NDUFA12 – NADH dehydrogenase [ubiquinone] 1 alpha subcomplex subunit 12, Gallus gallus

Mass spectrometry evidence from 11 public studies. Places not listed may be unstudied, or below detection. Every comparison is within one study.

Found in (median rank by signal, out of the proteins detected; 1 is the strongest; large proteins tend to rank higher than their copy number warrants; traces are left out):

  liver	#310 of 3300 (2 studies, 300 to 330)
  brain	#500 of 6300 (1 study)
  chondrogenic micromass culture	#590 of 5900 (1 study)
  skeletal muscle	#390 of 1000 (1 study)
  midbrain	#1500 of 5800 (1 study)
  breast muscle	#900 of 1300 (1 study)
  DT40 cells	#2700 of 5100 (2 studies, 2500 to 3000)
  bursa of Fabricius (Gallus gallus with Reticuloendotheliosis virus)	#2900 of 5600 (1 study)

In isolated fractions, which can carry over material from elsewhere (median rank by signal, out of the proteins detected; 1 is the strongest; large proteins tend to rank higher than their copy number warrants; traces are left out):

  pectoralis major muscle, sarcoplasmic reticulum	#500 of 1700 (1 study)

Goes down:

  day 15 vs day 1 of chondrogenic culture, in chondrogenic micromass cultures from chicken embryonic limb bud chondroprogenitor cells: 2.1× (n=3)

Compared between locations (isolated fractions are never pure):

  migrasomes (trypsin) vs cell body, in Gallus gallus embryo cells: 1.8× higher (n=2)